== COG7, Conserved oligomeric Golgi complex subunit 7, Homo sapiens [P83436] (entries 1 to 262 of 525) ==

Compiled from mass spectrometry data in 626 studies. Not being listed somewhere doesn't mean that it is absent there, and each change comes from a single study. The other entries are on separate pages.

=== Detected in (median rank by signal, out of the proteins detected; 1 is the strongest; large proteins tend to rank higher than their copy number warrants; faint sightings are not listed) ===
- HCCLM3 cells — no. 1000 of 5800 (1 study)
- MCF7 and T47D cells — no. 1300 of 7400 (1 study)
- placenta barrier model — no. 1200 of 7000 (1 study)
- myotubes — no. 1100 of 4800 (1 study)
- prostate cancer organoids — no. 1400 of 7100 (1 study)
- mesangial cells — no. 1300 of 6800 (1 study)
- prostate tumor orthograft (Homo sapiens with Mus musculus) — no. 910 of 3000 (1 study)
- HFFF-TERT fibroblasts (Homo sapiens with Human betaherpesvirus 5) — no. 1500 of 7000 (2 studies, 1400 to 1500)
- THP-1 macrophages (Homo sapiens with Vaccinia virus) — no. 1500 of 7200 (1 study)
- A-498 cells — no. 1500 of 7400 (1 study)
- synovial membrane — no. 1500 of 7000 (1 study)
- cervical squamous cell carcinoma cells — no. 1400 of 6300 (1 study)
- fibroblasts (Homo sapiens with human cytomegalovirus) — no. 1500 of 6600 (1 study)
- SK-MEL-28 cells — no. 2000 of 11000 (1 study)
- cultured breast cell line — no. 1600 of 6900 (1 study)
- fibroblasts (Homo sapiens with Human betaherpesvirus 5) — no. 1600 of 6900 (1 study)
- JJN-3 cells — no. 1800 of 8400 (1 study)
- BJ fibroblasts — no. 1000 of 2500 (1 study)
- SNU-C5 cells (Homo sapiens with Escherichia coli) — no. 1900 of 9100 (1 study)
- urothelial cells — no. 1800 of 7500 (1 study)
- urothelial cells (Homo sapiens with BK polyomavirus) — no. 1800 of 7500 (1 study)
- mammary epithelial and breast cancer cell lines — no. 1400 of 4300 (1 study)
- kidney tubular epithelial cells — no. 2000 of 9200 (1 study)
- low-grade serous ovarian cancer cells — no. 1200 of 3400 (1 study)
- organotypic epidermis — no. 1700 of 6700 (1 study)
- SNU-C5 cells — no. 1900 of 8000 (1 study)
- mammary xenograft tumor (Homo sapiens with Mus musculus) — no. 1900 of 8100 (1 study)
- LS180 cells — no. 2300 of 11000 (1 study)
- NALM-6 cells — no. 2000 of 8100 (1 study)
- osteoblasts — no. 1900 of 7100 (1 study)
- D283 Med cells — no. 2200 of 9600 (1 study)
- HFFF2 cells (Homo sapiens with Human betaherpesvirus 5) — no. 1800 of 6800 (1 study)
- iPSC-derived neuronal cells — no. 2000 of 7600 (1 study)
- pleura — no. 1700 of 5500 (1 study)
- vertebra bone marrow — no. 1700 of 5400 (1 study)
- OE33 cells — no. 1500 of 4600 (2 studies, 1200 to 1900)
- A549-hACE2 cells (Homo sapiens with Severe acute respiratory syndrome coronavirus 2) — no. 1900 of 6700 (1 study)
- A549-hACE2 cells — no. 1900 of 6700 (1 study)
- induced hepatocytes — no. 1800 of 5900 (1 study)
- HFFF-TERT fibroblasts — no. 1900 of 6900 (2 studies, 1800 to 2000)
- TIG-3 cells — no. 1900 of 6700 (1 study)
- RC-K8 cells — no. 2100 of 7800 (1 study)
- MDA-MB-231-LM2 cells — no. 1800 of 5600 (1 study)
- mesenchymal stem cells — no. 2000 of 6900 (2 studies, 1400 to 2500)
- MFM223 and MDA-MB-231 cells — no. 2000 of 6900 (1 study)
- Huh7 cells (Homo sapiens with SARS coronavirus) — no. 1900 of 6500 (1 study)
- HFFF-TERT fibroblasts (Homo sapiens with Vaccinia virus) — no. 2000 of 6900 (2 studies)
- fibroblasts (Homo sapiens with Murine respirovirus) — no. 2000 of 7300 (1 study)
- GSC456 glioblastoma stem cells — no. 2000 of 7000 (1 study)
- sperm — no. 1700 of 5000 (5 studies, 780 to 2600)
- HEK293T cells (Homo sapiens with Severe acute respiratory syndrome coronavirus 2) — no. 1800 of 5200 (1 study)
- Kasumi-1 cells — no. 1300 of 3000 (1 study)
- LM2 cells — no. 2100 of 7400 (1 study)
- NCI-H660 cells — no. 2400 of 9500 (1 study)
- Ramos cells — no. 2000 of 6600 (3 studies, 1800 to 3300)
- LS1034 cells — no. 2200 of 7900 (1 study)
- renal proximal tubular epithelial cells — no. 2200 of 7500 (1 study)
- BxPC-3 cells — no. 1500 of 3400 (2 studies)
- NCI-H929 cells — no. 2400 of 8500 (1 study)
- TEX cells — no. 2100 of 6800 (1 study)
- melanoma — no. 2200 of 7400 (2 studies, 1300 to 3100)
- ABC-1 cells — no. 1500 of 3300 (1 study)
- HL-60 cells — no. 2000 of 5700 (3 studies, 1900 to 2900)
- Ewing sarcoma xenograft tumors (Homo sapiens with Mus musculus) — no. 2000 of 5600 (1 study)
- OV81.2 cells — no. 2200 of 7200 (1 study)
- GP2d cells — no. 2100 of 6200 (1 study)
- renal proximal tubular epithelial cells (Homo sapiens with BK polyomavirus) — no. 2300 of 7500 (1 study)
- TT cells — no. 2400 of 8100 (1 study)
- colon goblet cells — no. 2200 of 6800 (1 study)
- pelvis bone marrow — no. 2000 of 5500 (1 study)
- HFFF2 cells — no. 2200 of 6700 (1 study)
- MCF-7 cells — no. 2100 of 6400 (21 studies, middle half 1700 to 2500)
- lung tumor — no. 2200 of 6800 (2 studies, 730 to 3700)
- 1321N1 cells — no. 2800 of 11000 (1 study)
- coronary artery smooth muscle cells — no. 1700 of 4000 (1 study)
- granulosa cells — no. 2000 of 5200 (2 studies, 1100 to 2800)
- OPM-2 cells — no. 2500 of 8100 (1 study)
- KYSE-270 cells — no. 2500 of 8300 (1 study)
- colorectal cancer organoids — no. 2200 of 6300 (2 studies, 1600 to 2800)
- ovarian clear cell carcinoma cells — no. 2200 of 6100 (1 study)
- hTERT RPE-1 cells — no. 2500 of 7800 (2 studies, 1900 to 3000)
- cultured cancer cells — no. 2600 of 8300 (1 study)
- bone marrow mesenchymal stem cells — no. 2100 of 5500 (2 studies, 1900 to 2200)
- hepatic stellate cells — no. 2200 of 6400 (1 study)
- U-87 MG cells — no. 2500 of 7900 (2 studies, 2400 to 2600)
- midbrain organoids — no. 2300 of 6300 (1 study)
- bronchoalveolar lavage fluid — no. 1900 of 4600 (1 study)
- LNCaP cells — no. 2300 of 6300 (5 studies, 1700 to 3400)
- SU.86.86 cells — no. 2500 of 7900 (1 study)
- MDA-MB-415 cells — no. 1800 of 4000 (1 study)
- platelets — no. 1700 of 3600 (2 studies, 1500 to 1900)
- QH cells — no. 1700 of 3500 (1 study)
- A549-ACE2 cells — no. 2300 of 6300 (1 study)
- H441 cells — no. 2600 of 7700 (2 studies, 2200 to 2900)
- LP-1 cells — no. 2600 of 8100 (1 study)
- lentoid bodies — no. 2700 of 8700 (1 study)
- glioblastoma cells — no. 2700 of 8700 (2 studies, 1900 to 3500)
- MDA-MB-468 cells — no. 2400 of 6700 (3 studies, 1700 to 2600)
- enteroids — no. 2300 of 6300 (1 study)
- MRC-5 cells — no. 2200 of 5900 (1 study)
- 1BR3-hTERT cells — no. 2500 of 7400 (1 study)
- GAMG cells — no. 2400 of 7000 (2 studies, 1900 to 3000)
- A549-ACE2 cells (Homo sapiens with Severe acute respiratory syndrome coronavirus 2) — no. 2300 of 6300 (1 study)
- intestinal epithelial cell monolayers — no. 2200 of 5500 (1 study)
- KM12L4a cells — no. 2200 of 5600 (1 study)
- trophectoderm-like cells — no. 2800 of 8600 (1 study)
- giant cell tumor of bone cells — no. 2500 of 7000 (1 study)
- blood platelets — no. 1900 of 4100 (1 study)
- MRC-5 cells (Homo sapiens with Simian adenovirus Y25 with Severe acute respiratory syndrome coronavirus 2) — no. 2300 of 5900 (1 study)
- HFFF-TERT fibroblasts (Homo sapiens with human cytomegalovirus) — no. 2300 of 5800 (1 study)
- exocrine pancreas parenchyma — no. 2300 of 5900 (1 study)
- BT-474 cells — no. 2300 of 5800 (4 studies, 1100 to 2800)
- SUM159PT cells — no. 2300 of 6000 (4 studies, 1700 to 2900)
- SaOS-2 cells — no. 2500 of 7000 (1 study)
- liver sinusoidal endothelial cells — no. 2500 of 6800 (1 study)
- esophagus — no. 2300 of 5900 (2 studies, 2200 to 2400)
- Hep3B2.1-7 cells — no. 2400 of 6600 (1 study)
- cholangiocytes — no. 2600 of 7500 (1 study)
- lymphoma cell lines — no. 2900 of 9100 (1 study)
- iPSC-derived neural cells — no. 2800 of 8300 (1 study)
- HT-1080 cells — no. 2800 of 8500 (2 studies, 2700 to 2900)
- SK-BR-3 cells — no. 2300 of 5700 (2 studies, 1200 to 3400)
- Hs 578T cells — no. 2300 of 5500 (1 study)
- A549 cells (Homo sapiens with Simian adenovirus Y25 with Severe acute respiratory syndrome coronavirus 2) — no. 2400 of 6400 (1 study)
- OCI-Ly1 cells — no. 2700 of 7900 (1 study)
- pancreatic islets — no. 2200 of 5200 (2 studies, 2200 to 2300)
- osteosarcoma cells — no. 2600 of 7100 (1 study)
- Mast97 cells — no. 2900 of 8700 (1 study)
- Burkitt lymphoma tumor — no. 2100 of 4900 (1 study)
- iPSC-derived cardioids — no. 2100 of 4600 (1 study)
- A673 cells — no. 2400 of 5900 (2 studies, 2000 to 2700)
- T2 cells — no. 2100 of 4700 (1 study)
- Capan-2 cells — no. 2200 of 4900 (1 study)
- pancreatic tumor — no. 2800 of 8200 (2 studies, 2500 to 3200)
- Huh7 cells (Homo sapiens with MERS coronavirus) — no. 2600 of 6900 (1 study)
- fibroblasts — no. 2600 of 7000 (4 studies, 1400 to 4800)
- SNU-387 cells — no. 2500 of 6300 (2 studies, 1700 to 3300)
- craniopharyngioma — no. 2300 of 5300 (1 study)
- colorectal tumor — no. 2800 of 8000 (2 studies, 2500 to 3100)
- NCI-H1568 cells — no. 2700 of 7200 (1 study)
- KM12 cells — no. 2300 of 5500 (2 studies, 2300 to 2400)
- KCNR cells — no. 3000 of 8700 (1 study)
- colorectal adenoma — no. 2500 of 6300 (2 studies, 1700 to 3400)
- myocardium — no. 2500 of 6000 (1 study)
- HMy2.C1R cells — no. 2800 of 7700 (1 study)
- DLD-1 cells — no. 2600 of 6600 (5 studies, 2000 to 3500)
- hESC-derived organoids — no. 2700 of 7200 (1 study)
- pancreatic stroma — no. 2400 of 5300 (1 study)
- HT-29 cells — no. 2900 of 8300 (4 studies, 2800 to 3900)
- neutrophils — no. 1600 of 2500 (1 study)
- ARPE-19 cells — no. 2600 of 6600 (2 studies, 2500 to 2700)
- UPMM3 cells — no. 1900 of 3200 (1 study)
- liver endothelial cells — no. 3000 of 8400 (1 study)
- LM3 cells — no. 2400 of 5300 (1 study)
- UPMM2 cells — no. 1800 of 3000 (1 study)
- colon organoids — no. 2400 of 5400 (2 studies, 1800 to 3100)
- OECM-1 cells — no. 2700 of 6700 (1 study)
- hematopoietic stem cells — no. 1900 of 3500 (1 study)
- subcutaneous adipose tissue — no. 2100 of 3900 (1 study)
- iPSC-derived astrocytes (Homo sapiens with JC polyomavirus) — no. 2900 of 7600 (1 study)
- patient-derived tumoroids — no. 2700 of 6600 (1 study)
- H1792 cells — no. 1800 of 2900 (1 study)
- LX-2 cells — no. 2900 of 7300 (2 studies, 2300 to 3400)
- MAST109 cells — no. 3100 of 8700 (1 study)
- H460 cells — no. 2700 of 6500 (1 study)
- COR-L24 cells — no. 3100 of 8500 (1 study)
- HepG2 cells — no. 2700 of 6700 (17 studies, middle half 1900 to 3100)
- RKO cells — no. 2800 of 7000 (5 studies, 2000 to 3600)
- KM12C cells — no. 2800 of 6800 (1 study)
- JeKo-1 cells — no. 2500 of 5500 (1 study)
- lung adenocarcinoma cells — no. 2900 of 7100 (2 studies, 2400 to 3300)
- aortic endothelial cells — no. 3200 of 8600 (1 study)
- cerebral organoids — no. 3000 of 7500 (3 studies, 2900 to 4100)
- articular chondrocytes — no. 2900 of 7200 (1 study)
- SW1463 cells — no. 3200 of 8600 (1 study)
- Jurkat cells — no. 3000 of 7500 (9 studies, middle half 2900 to 3800)
- pelvis — no. 2500 of 5400 (1 study)
- A549 cells — no. 2800 of 6900 (21 studies, middle half 2500 to 3700)
- ovarian tumor — no. 2900 of 7300 (3 studies, 2300 to 4200)
- iPSC-derived microglia — no. 2800 of 6500 (1 study)
- pancreas — no. 2700 of 6200 (3 studies, 2700 to 2800)
- H1299 cells — no. 2900 of 7300 (3 studies, 2400 to 3100)
- nasal mucosa — no. 2200 of 4000 (1 study)
- NCI-H292 cells — no. 2700 of 6000 (1 study)
- brain microvascular endothelial cells — no. 2500 of 5300 (3 studies, 2000 to 3000)
- KM12SM cells — no. 2800 of 6700 (1 study)
- intestinal organoid monolayers (Homo sapiens with microbial community) — no. 2800 of 6300 (1 study)
- kidney cortex — no. 2700 of 6200 (1 study)
- rectal cancer — no. 2200 of 4000 (1 study)
- HaCaT cells — no. 3200 of 8400 (3 studies, 3000 to 4000)
- monocyte-derived macrophages — no. 2700 of 5800 (2 studies, 2500 to 2800)
- EGI-1 cells — no. 2700 of 5800 (1 study)
- UPMD2 cells — no. 2000 of 3200 (1 study)
- A375 cells — no. 2700 of 6100 (11 studies, middle half 2100 to 2900)
- Flp-In 293 cells — no. 3100 of 7700 (1 study)
- luminal progenitor cells — no. 2700 of 5800 (1 study)
- T-REx-293 cells — no. 3000 of 7100 (2 studies, 2400 to 3600)
- exocrine pancreas — no. 2700 of 5800 (2 studies, 2500 to 2800)
- NB1 cells — no. 3200 of 8300 (2 studies, 3000 to 3500)
- SKOV3-IP1 cells — no. 2800 of 6300 (1 study)
- MEL202 R625G-DEG cells — no. 3100 of 7900 (1 study)
- A549 cells (Homo sapiens with Human adenovirus C serotype 5) — no. 2700 of 5600 (1 study)
- blood outgrowth endothelial cells — no. 3200 of 8300 (1 study)
- telencephalic organoids — no. 2700 of 5900 (1 study)
- AsPC-1 cells — no. 2600 of 5300 (2 studies)
- BJ-5ta cells — no. 2900 of 6400 (1 study)
- T47D cells — no. 2700 of 5700 (4 studies, 1000 to 3100)
- BT-549 cells — no. 3000 of 7000 (3 studies, 2900 to 3200)
- N/TERT keratinocytes — no. 2500 of 4700 (1 study)
- SNU-423 cells — no. 2900 of 6600 (1 study)
- K562 cells — no. 3000 of 6900 (17 studies, middle half 2700 to 3400)
- bronchial epithelial cells (Homo sapiens with Severe acute respiratory syndrome-related coronavirus) — no. 2600 of 5400 (1 study)
- iPSC-derived dopaminergic neurons — no. 3400 of 8800 (1 study)
- prefrontal cortex — no. 3300 of 8500 (1 study)
- cancer-associated fibroblasts — no. 3000 of 6700 (2 studies, 2800 to 3100)
- 22Rv1 cells — no. 2700 of 5600 (6 studies, 1900 to 3900)
- breast tumor — no. 2500 of 4900 (3 studies, 2500 to 2700)
- K029A cells — no. 2900 of 6600 (1 study)
- MOLM-13 cells — no. 3200 of 7600 (2 studies, 3000 to 3300)
- colon mucosa — no. 2400 of 4600 (2 studies, 2200 to 2700)
- HepAD38 cells — no. 2400 of 4400 (1 study)
- vertebra — no. 2700 of 5700 (1 study)
- skin fibroblasts — no. 2600 of 5100 (4 studies, 1400 to 4800)
- AML cells — no. 2900 of 6200 (2 studies, 1400 to 4300)
- HPAF-II cells — no. 2600 of 4900 (1 study)
- dermal microvascular endothelial cells — no. 3000 of 6700 (2 studies, 1400 to 4500)
- paraganglioma — no. 2100 of 3500 (1 study)
- U2OS cells — no. 3000 of 6700 (12 studies, middle half 2100 to 3300)
- Ewing sarcoma cells — no. 3100 of 7300 (1 study)
- HCT116 cells — no. 3000 of 6700 (16 studies, middle half 2700 to 3600)
- testis — no. 2800 of 5700 (1 study)
- MOLT-4 cells — no. 2800 of 5600 (2 studies, 2500 to 3000)
- brain organoids (Homo sapiens with Oropouche virus) — no. 2700 of 5200 (1 study)
- NCI-H2030 cells — no. 2900 of 6200 (1 study)
- bone marrow stromal stem cells — no. 2300 of 3700 (1 study)
- KURAMOCHI cells — no. 2700 of 5100 (1 study)
- U-937 cells — no. 3000 of 6400 (3 studies, 2700 to 4000)
- SH-SY5Y cells — no. 3300 of 8000 (10 studies, middle half 2900 to 3400)
- bronchial epithelial cells — no. 2800 of 5500 (1 study)
- brain endothelial cells — no. 3500 of 8500 (1 study)
- THP-1 macrophages — no. 2800 of 5600 (3 studies, 1400 to 3800)
- keratinocytes — no. 2400 of 4200 (3 studies, 2400 to 3000)
- induced neurons — no. 3300 of 7600 (3 studies, 2100 to 4200)
- Caco-2 cells — no. 2700 of 5200 (3 studies, 1100 to 4600)
- BT-20 cells — no. 3400 of 8100 (1 study)
- HFF-1 cells — no. 3200 of 7200 (2 studies, 3100 to 3300)
- MCF10A cells — no. 3200 of 7200 (5 studies, 1600 to 3300)
- breast — no. 3100 of 6600 (2 studies, 2500 to 3600)
- U1 cells (Homo sapiens with Human immunodeficiency virus 1) — no. 3000 of 6400 (1 study)
- HAP1 cells — no. 3200 of 7100 (8 studies, middle half 3000 to 4000)
- foreskin fibroblasts — no. 3200 of 7200 (1 study)
- lung endothelial cells — no. 3500 of 8500 (1 study)
- kidney endothelial cells — no. 3500 of 8500 (1 study)
- kidney tubulointerstitium — no. 3200 of 6800 (1 study)
- skin-derived mast cells — no. 2400 of 4100 (1 study)
- tumor — no. 3000 of 6200 (1 study)
- SK-OV-3 cells — no. 2700 of 4800 (1 study)
- A431 cells — no. 3400 of 8000 (2 studies, 3000 to 3900)
- WM239A cells — no. 3300 of 7200 (1 study)
- UM-UC-3 cells — no. 2100 of 3100 (1 study)
- bone marrow mesenchymal stromal cells — no. 2900 of 5800 (1 study)
- differentiated neural progenitor cells — no. 3000 of 5900 (1 study)